Title: ccdc134, Coiled-coil domain-containing protein 134, Danio rerio [A0A0G2KTT4]

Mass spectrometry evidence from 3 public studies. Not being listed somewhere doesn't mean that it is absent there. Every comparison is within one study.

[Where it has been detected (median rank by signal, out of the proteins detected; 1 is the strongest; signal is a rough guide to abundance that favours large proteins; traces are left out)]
PAC2 cells [no. 2100 of 6400 (1 study)]
liver [no. 2400 of 5200 (1 study)]
embryo [no. 2100 of 3800 (1 study)]

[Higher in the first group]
day 28 (late stationary phase) vs day 4 (early exponential phase) — zebrafish PAC2 embryonic cell line cultured cells — 1.5-fold (n=3)